## Rattus norvegicus Rpp25l Ribonuclease P protein subunit p25-like protein

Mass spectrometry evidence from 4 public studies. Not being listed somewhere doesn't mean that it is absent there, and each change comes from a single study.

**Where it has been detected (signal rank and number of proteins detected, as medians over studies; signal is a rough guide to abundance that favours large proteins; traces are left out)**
- oligodendrocyte precursor cells  no. 2000 of 3400 (1 study)
- INS-1E cells  no. 4500 of 10000 (1 study)
- bone marrow mesenchymal stromal cells  no. 3900 of 7300 (1 study)

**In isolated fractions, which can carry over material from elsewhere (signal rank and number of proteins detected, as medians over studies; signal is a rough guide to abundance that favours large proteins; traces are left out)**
- INS-1E cells, nucleus  no. 1700 of 9300 (1 study)

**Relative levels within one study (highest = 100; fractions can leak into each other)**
- fractions of INS-1E cells: nucleus 100, whole 20, membranes 18, cytoplasm 15

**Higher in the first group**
- membrane-enriched fraction of rat L6 myoblast cell line differentiated into myotubes | 1 day of differentiation vs undifferentiated myoblasts | 1.4x (n=3)

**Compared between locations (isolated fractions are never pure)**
- Rattus norvegicus INS-1E cells | cytoplasm vs total lysate | 1.7x lower (n=3)
- Rattus norvegicus INS-1E cells | nucleus vs total lysate | 4.8x higher (n=3)